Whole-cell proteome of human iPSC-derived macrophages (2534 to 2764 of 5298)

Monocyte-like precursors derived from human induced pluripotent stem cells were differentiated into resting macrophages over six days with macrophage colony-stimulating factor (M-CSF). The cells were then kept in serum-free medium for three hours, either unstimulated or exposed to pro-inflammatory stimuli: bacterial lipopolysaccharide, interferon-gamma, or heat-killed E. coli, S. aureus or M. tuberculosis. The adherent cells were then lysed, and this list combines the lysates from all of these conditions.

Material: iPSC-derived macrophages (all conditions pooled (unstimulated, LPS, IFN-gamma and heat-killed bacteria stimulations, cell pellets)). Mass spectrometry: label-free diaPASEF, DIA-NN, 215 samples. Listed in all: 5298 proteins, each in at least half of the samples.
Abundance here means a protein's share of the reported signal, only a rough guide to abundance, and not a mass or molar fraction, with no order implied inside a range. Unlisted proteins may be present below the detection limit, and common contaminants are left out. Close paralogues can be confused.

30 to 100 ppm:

| Gene | Protein |
| --- | --- |
| AAMDC | Mth938 domain-containing protein |
| ABCA1 | Phospholipid-transporting ATPase ABCA1 |
| ACAD8 | Isobutyryl-CoA dehydrogenase, mitochondrial |
| ACTR10 | Actin-related protein 10 |
| ADPRH | ADP-ribosylhydrolase ARH1 |
| AGFG1 | Arf-GAP domain and FG repeat-containing protein 1 |
| AGO1 | Protein argonaute-1 |
| ALG5 | Dolichyl-phosphate beta-glucosyltransferase |
| ANXA3 | Annexin A3 |
| AP5Z1 | AP-5 complex subunit zeta-1 |
| ARAF | Serine/threonine-protein kinase A-Raf |
| ARPC1A | Actin-related protein 2/3 complex subunit 1A |
| ATP2B4 | Plasma membrane calcium-transporting ATPase 4 |
| ATP5F1D | ATP synthase F(1) complex subunit delta, mitochondrial |
| ATP5IF1 | ATPase inhibitor, mitochondrial |
| B4GALT1 | Beta-1,4-galactosyltransferase 1 |
| BAG5 | BAG family molecular chaperone regulator 5 |
| BCAS3 | BCAS3 microtubule associated cell migration factor |
| BLOC1S3 | Biogenesis of lysosome-related organelles complex 1 subunit 3 |
| C2CD5 | C2 domain-containing protein 5 |
| CAB39L | Calcium-binding protein 39-like |
| CCDC50 | Coiled-coil domain-containing protein 50 |
| CCDC88B | Coiled-coil domain-containing protein 88B |
| CCL20 | C-C motif chemokine 20 |
| CD81 | CD81 antigen |
| CDK4 | Cyclin-dependent kinase 4 |
| CELF1 | CUGBP Elav-like family member 1 |
| CERS2 | Ceramide synthase 2 |
| CHMP1A | Charged multivesicular body protein 1a |
| CHMP2B | Charged multivesicular body protein 2b |
| CHRAC1 | Chromatin accessibility complex protein 1 |
| CNK3/IPCEF1 | CNK3/IPCEF1 fusion protein |
| CNOT3 | CCR4-NOT transcription complex subunit 3 |
| COG4 | Conserved oligomeric Golgi complex subunit 4 |
| COPS6 | COP9 signalosome complex subunit 6 |
| COPZ1 | Coatomer subunit zeta-1 |
| CPNE2 | Copine-2 |
| CTBP1 | C-terminal-binding protein 1 |
| CTNNA1 | Catenin alpha-1 |
| CTNNBL1 | Beta-catenin-like protein 1 |
| CTPS1 | CTP synthase 1 |
| CUL1 | Cullin-1 |
| CYFIP2 | Cytoplasmic FMR1-interacting protein 2 |
| CYLD | Ubiquitin carboxyl-terminal hydrolase CYLD |
| CYP20A1 | Cytochrome P450 20A1 |
| CYP51A1 | Lanosterol 14-alpha demethylase |
| DCTN5 | Dynactin subunit 5 |
| DDRGK1 | DDRGK domain-containing protein 1 |
| DDX3Y | ATP-dependent RNA helicase DDX3Y |
| DENND10 | DENN domain-containing protein 10 |
| DENND3 | DENN domain-containing protein 3 |
| DGKA | Diacylglycerol kinase alpha |
| DHCR7 | 7-dehydrocholesterol reductase |
| DNAJC10 | DnaJ homolog subfamily C member 10 |
| DNASE2 | Deoxyribonuclease-2-alpha |
| EEFSEC | Selenocysteine-specific elongation factor |
| EIF2B1 | Translation initiation factor eIF2B subunit alpha |
| EIPR1 | EARP and GARP complex-interacting protein 1 |
| EMC4 | ER membrane protein complex subunit 4 |
| EML3 | Echinoderm microtubule-associated protein-like 3 |
| ENOSF1 | Mitochondrial enolase superfamily member 1 |
| ENTPD1 | Ectonucleoside triphosphate diphosphohydrolase 1 |
| ERBIN | Erbin |
| EXOC1 | Exocyst complex component 1 |
| EXOC8 | Exocyst complex component 8 |
| FAM50A | Protein FAM50A |
| FGD4 | FYVE, RhoGEF and PH domain-containing protein 4 |
| FTSJ3 | pre-rRNA 2'-O-ribose RNA methyltransferase FTSJ3 |
| GALK2 | N-acetylgalactosamine kinase |
| GAR1 | H/ACA ribonucleoprotein complex subunit 1 |
| GCDH | Glutaryl-CoA dehydrogenase, mitochondrial |
| GDE1 | Glycerophosphodiester phosphodiesterase 1 |
| GIPC1 | PDZ domain-containing protein GIPC1 |
| GNAQ | Guanine nucleotide-binding protein G(q) subunit alpha |
| GNL3 | Guanine nucleotide-binding protein-like 3 |
| GPR84 | G-protein coupled receptor 84 |
| GTF2B | Transcription initiation factor IIB |
| GUK1 | Guanylate kinase |
| HACD3 | Very-long-chain (3R)-3-hydroxyacyl-CoA dehydratase 3 |
| HAX1 | HCLS1-associated protein X-1 |
| HDHD5 | Haloacid dehalogenase-like hydrolase domain-containing 5 |
| HECTD1 | E3 ubiquitin-protein ligase HECTD1 |
| HELZ2 | 3'-5' exoribonuclease HELZ2 |
| HIP1 | Huntingtin-interacting protein 1 |
| HLA-E | HLA class I histocompatibility antigen, alpha chain E |
| HOOK3 | Protein Hook homolog 3 |
| HRAS | GTPase HRas |
| HYPK | Huntingtin-interacting protein K |
| IKBKB | Inhibitor of nuclear factor kappa-B kinase subunit beta |
| IQCE | IQ domain-containing protein E |
| ISYNA1 | Inositol-3-phosphate synthase 1 |
| ITGAL | Integrin alpha-L |
| ITM2B | Integral membrane protein 2B |
| KATNA1 | Katanin p60 ATPase-containing subunit A1 |
| KSR1 | Kinase suppressor of Ras 1 |
| LAIR1 | Leukocyte-associated immunoglobulin-like receptor 1 |
| LARP4B | La-related protein 4B |
| LCLAT1 | Lysocardiolipin acyltransferase 1 |
| LRCH4 | Leucine-rich repeat and calponin homology domain-containing protein 4 |
| LRRK2 | Leucine-rich repeat serine/threonine-protein kinase 2 |
| LSM7 | U6 snRNA-associated Sm-like protein LSm7 |
| MAGED2 | Melanoma-associated antigen D2 |
| MAP2K4 | Dual specificity mitogen-activated protein kinase kinase 4 |
| MCCC1 | Methylcrotonoyl-CoA carboxylase subunit alpha, mitochondrial |
| MOB4 | MOB-like protein phocein |
| MRPL38 | Large ribosomal subunit protein mL38 |
| MRPL4 | Large ribosomal subunit protein uL4m |
| MRPS31 | Small ribosomal subunit protein mS31 |
| MRPS33 | Small ribosomal subunit protein mS33 |
| MRPS6 | Small ribosomal subunit protein bS6m |
| MYCBP2 | E3 ubiquitin-protein ligase MYCBP2 |
| NAA10 | N-alpha-acetyltransferase 10 |
| NAA25 | N-alpha-acetyltransferase 25, NatB auxiliary subunit |
| NCBP1 | Nuclear cap-binding protein subunit 1 |
| NCBP2 | Nuclear cap-binding protein subunit 2 |
| NCOA5 | Nuclear receptor coactivator 5 |
| NDUFAF4 | NADH dehydrogenase [ubiquinone] 1 alpha subcomplex assembly factor 4 |
| NDUFC2 | NADH dehydrogenase [ubiquinone] 1 subunit C2 |
| NDUFS8 | NADH dehydrogenase [ubiquinone] iron-sulfur protein 8, mitochondrial |
| NEK9 | Serine/threonine-protein kinase Nek9 |
| NELFE | Negative elongation factor E |
| NFS1 | Cysteine desulfurase |
| NISCH | Nischarin |
| NR3C1 | Glucocorticoid receptor |
| NRBF2 | Nuclear receptor-binding factor 2 |
| NT5C | 5'(3')-deoxyribonucleotidase, cytosolic type |
| NT5DC2 | 5'-nucleotidase domain-containing protein 2 |
| NUCB2 | Nucleobindin-2 |
| NUDT16 | U8 snoRNA-decapping enzyme |
| NUDT9 | ADP-ribose pyrophosphatase, mitochondrial |
| NUFIP2 | FMR1-interacting protein NUFIP2 |
| NUP133 | Nuclear pore complex protein Nup133 |
| OTUD6B | Deubiquitinase OTUD6B |
| PAAF1 | Proteasomal ATPase-associated factor 1 |
| PFDN5 | Prefoldin subunit 5 |
| PFKFB3 | 6-phosphofructo-2-kinase/fructose-2,6-bisphosphatase 3 |
| PGBD5 | PiggyBac transposable element-derived protein 5 |
| PHKB | Phosphorylase b kinase regulatory subunit beta |
| PIK3R1 | Phosphatidylinositol 3-kinase regulatory subunit alpha |
| PIK3R5 | Phosphoinositide 3-kinase regulatory subunit 5 |
| PIN4 | Peptidyl-prolyl cis-trans isomerase NIMA-interacting 4 |
| PLXND1 | Plexin-D1 |
| POFUT1 | GDP-fucose protein O-fucosyltransferase 1 |
| POLR1A | DNA-directed RNA polymerase I subunit RPA1 |
| POLR1C | DNA-directed RNA polymerases I and III subunit RPAC1 |
| POLR2A | DNA-directed RNA polymerase II subunit RPB1 |
| POLR2B | DNA-directed RNA polymerase II subunit RPB2 |
| POLR2E | DNA-directed RNA polymerases I, II, and III subunit RPABC1 |
| PPM1A | Protein phosphatase 1A |
| PRP4K | Serine/threonine-protein kinase PRP4 homolog |
| PRPF38B | Pre-mRNA-splicing factor 38B |
| PRPSAP1 | Phosphoribosyl pyrophosphate synthase-associated protein 1 |
| PSMG2 | Proteasome assembly chaperone 2 |
| PSPC1 | Paraspeckle component 1 |
| PSTPIP2 | Proline-serine-threonine phosphatase-interacting protein 2 |
| PTCD3 | Small ribosomal subunit protein mS39 |
| PTGES2 | Prostaglandin E synthase 2 |
| PTP4A1 | Protein tyrosine phosphatase type IVA 1 |
| PTPN7 | Tyrosine-protein phosphatase non-receptor type 7 |
| PURB | Transcriptional regulator protein Pur-beta |
| RAB39A | Ras-related protein Rab-39A |
| RAB42 | Ras-related protein Rab-42 |
| RABGAP1 | Rab GTPase-activating protein 1 |
| RBBP9 | Serine hydrolase RBBP9 |
| RETREG3 | Reticulophagy regulator 3 |
| RMND1 | Required for meiotic nuclear division protein 1 homolog |
| RNF14 | E3 ubiquitin-protein ligase RNF14 |
| RPS4Y1 | Small ribosomal subunit protein eS4, Y isoform 1 |
| RTN4IP1 | NAD(P)H oxidoreductase RTN4IP1, mitochondrial |
| RUNX3 | Runt-related transcription factor 3 |
| S100B | Protein S100-B |
| SART3 | Spliceosome associated factor 3, U4/U6 recycling protein |
| SEC24B | Protein transport protein Sec24B |
| SGPP1 | Sphingosine-1-phosphate phosphatase 1 |
| SH3GLB2 | Endophilin-B2 |
| SIRPA | Tyrosine-protein phosphatase non-receptor type substrate 1 |
| SIRT2 | NAD-dependent protein deacetylase sirtuin-2 |
| SLC12A6 | Solute carrier family 12 member 6 |
| SLC25A20 | Mitochondrial carnitine/acylcarnitine carrier protein |
| SLC39A11 | Zinc transporter ZIP11 |
| SMCHD1 | Structural maintenance of chromosomes flexible hinge domain-containing protein 1 |
| SNAPIN | SNARE-associated protein Snapin |
| SNRNP27 | U4/U6.U5 small nuclear ribonucleoprotein 27 kDa protein |
| SNTB1 | Beta-1-syntrophin |
| SNX30 | Sorting nexin-30 |
| SNX4 | Sorting nexin-4 |
| SPATS2L | SPATS2-like protein |
| SPTLC1 | Serine palmitoyltransferase 1 |
| STRIP1 | Striatin-interacting protein 1 |
| STX10 | Syntaxin-10 |
| SUPT4H1 | Transcription elongation factor SPT4 |
| SUPT5H | Transcription elongation factor SPT5 |
| SYNJ1 | Synaptojanin-1 |
| TAB1 | TGF-beta-activated kinase 1 and MAP3K7-binding protein 1 |
| TACC1 | Transforming acidic coiled-coil-containing protein 1 |
| TAP2 | Antigen peptide transporter 2 |
| TAX1BP3 | Tax1-binding protein 3 |
| TBC1D22A | TBC1 domain family member 22A |
| TBCC | Tubulin-specific chaperone C |
| TBL3 | Transducin beta-like protein 3 |
| TCEA1 | Transcription elongation factor A protein 1 |
| TCOF1 | Treacle protein |
| THUMPD3 | tRNA (guanine(6)-N(2))-methyltransferase THUMP3 |
| TIMM22 | Mitochondrial import inner membrane translocase subunit Tim22 |
| TLK2 | Serine/threonine-protein kinase tousled-like 2 |
| TMEM165 | Putative divalent cation/proton antiporter TMEM165 |
| TMEM63B | Mechanosensitive cation channel TMEM63B |
| TRABD | TraB domain-containing protein |
| TRAPPC9 | Trafficking protein particle complex subunit 9 |
| TRIM26 | Tripartite motif-containing protein 26 |
| TSPAN15 | Tetraspanin-15 |
| TTLL5 | Tubulin polyglutamylase TTLL5 |
| TUBGCP2 | Gamma-tubulin complex component 2 |
| TYW5 | tRNA wybutosine-synthesizing protein 5 |
| UBE3A | Ubiquitin-protein ligase E3A |
| UBXN6 | UBX domain-containing protein 6 |
| VIPAS39 | Spermatogenesis-defective protein 39 homolog |
| VKORC1 | Vitamin K epoxide reductase complex subunit 1 |
| VPS37A | Vacuolar protein sorting-associated protein 37A |
| VPS45 | Vacuolar protein sorting-associated protein 45 |
| VPS8 | Vacuolar protein sorting-associated protein 8 homolog |
| VTI1A | Vesicle transport through interaction with t-SNAREs homolog 1A |
| WBP11 | WW domain-binding protein 11 |
| WDFY1 | WD repeat and FYVE domain-containing protein 1 |
| WDR37 | WD repeat-containing protein 37 |
| WDR55 | WD repeat-containing protein 55 |
| WDR82 | WD repeat-containing protein 82 |
| WTAP | Pre-mRNA-splicing regulator WTAP |
| YIPF4 | Protein YIPF4 |
| ZW10 | Centromere/kinetochore protein zw10 homolog |
| ZZEF1 | Zinc finger ZZ-type and EF-hand domain-containing protein 1 |